Title: Saccharomyces cerevisiae HIS1 (ATP phosphoribosyltransferase) [P00498]

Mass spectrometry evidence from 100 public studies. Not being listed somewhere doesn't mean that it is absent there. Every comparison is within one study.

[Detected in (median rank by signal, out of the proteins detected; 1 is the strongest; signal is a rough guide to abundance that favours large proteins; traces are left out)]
* cultured cells; rank 360 of 2800 (92 studies, middle half 270 to 490)
* meiotic cells; rank 930 of 2600 (1 study)
* colonies; rank 1700 of 2500 (1 study)

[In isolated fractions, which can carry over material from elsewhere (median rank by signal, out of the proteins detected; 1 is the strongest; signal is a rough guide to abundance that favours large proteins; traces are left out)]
* cultured cells, cytosol; rank 240 of 2600 (1 study)
* cultured cells, soluble fraction; rank 350 of 2200 (4 studies, 280 to 540)
* cultured cells, 24,000 g pellet; rank 690 of 3400 (1 study)
* cultured cells, 12,000 g pellet; rank 730 of 3600 (1 study)
* cultured cells, insoluble fraction; rank 670 of 3000 (2 studies, 590 to 750)
* cultured cells, mitochondria; rank 840 of 4100 (1 study)
* cultured cells, 3,000 g pellet; rank 850 of 3900 (1 study)
* cultured cells, 1,000 g pellet; rank 930 of 3900 (1 study)
* cultured cells, 6,000 g pellet; rank 970 of 4000 (1 study)

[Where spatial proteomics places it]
* cytosol; yeast cells

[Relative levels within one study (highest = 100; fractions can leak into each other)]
* fractions of cultured cells: whole 100, crude membranes 10, carbonate-washed membranes 6, ER membranes, Rtn1 immunoisolation 3
* fractions of cultured cells: cytosol 100, 3,000 g pellet 26, 1,000 g pellet 21, 12,000 g pellet 20, down to 78,000 g pellet 6

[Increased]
* nitrogen limitation (C/N 30) vs carbon limitation, in Saccharomyces cerevisiae chemostat cultures at dilution rate 0.2 per hour: 1.4-fold (n=2)
* nitrogen limitation (C/N 50) vs carbon limitation, in Saccharomyces cerevisiae chemostat cultures at dilution rate 0.2 per hour: 1.4-fold (n=2)
* 37 °C for 60 min vs 25 °C, Hsf1-depleted Msn2/4-deleted cells, in Saccharomyces cerevisiae cells: 1.8-fold (n=3)
* Hsf1 depletion with Msn2/Msn4 deletion vs wild type, at 37 °C for 60 min, in Saccharomyces cerevisiae cells: 1.7-fold (n=3)
* Hsf1 depletion with Msn2/Msn4 deletion vs control strain, at 37 °C for 30 min, in Saccharomyces cerevisiae anchor-away strain cells: 1.6-fold (n=3)
* desiccated and rehydrated soluble fraction vs total lysate, in clarified lysate of Saccharomyces cerevisiae BY4742 cells from log-phase culture: 2.7-fold (n=3)
* prior heat shock vs no heat shock, 1 h glucose starvation, in haploid Saccharomyces cerevisiae cells grown in SCD medium: 2.2-fold (n=4)
* prior heat shock vs no heat shock, 1 h glucose starvation with antimycin A, in haploid Saccharomyces cerevisiae cells grown in SCD medium: 1.5-fold (n=4)

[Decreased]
* tunicamycin (4 h) vs untreated, in wild-type Saccharomyces cerevisiae cells grown in SCD medium: 1.6-fold (n=4)
* Zeocin vs untreated, in wild-type cells, in chromatin fraction of alpha-factor G1-arrested Saccharomyces cerevisiae cells: 1.3-fold (n=3)
* ethanol vs glucose as carbon source, wild type, in Saccharomyces cerevisiae cells: 2.2-fold (n=4)
* oleate vs glucose as carbon source, in whole cells of Saccharomyces cerevisiae strain BY4741: 1.5-fold (n=4)
* strain YSy764 vs wild-type BY4741, both in SCG medium, in Saccharomyces cerevisiae cells: 1.5-fold (n=3)

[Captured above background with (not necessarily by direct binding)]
* GFP-Psf2 pull-down vs untagged control, S phase, in anti-GFP pull-downs from Saccharomyces cerevisiae cells: 3.7-fold (n=3)
* GFP-Psf2 pull-down vs untagged control, hydroxyurea-arrested S phase, in anti-GFP pull-downs from Saccharomyces cerevisiae cells: 3.4-fold (n=3)